**Glu-Val-Lys**

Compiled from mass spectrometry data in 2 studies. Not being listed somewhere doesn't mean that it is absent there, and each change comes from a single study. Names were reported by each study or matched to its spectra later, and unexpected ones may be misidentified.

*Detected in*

- jejunum lumen (Homo sapiens) — 1 study
- small intestine lumen (microbial community with Homo sapiens) — 1 study
- stool (microbial community with Homo sapiens) — 1 study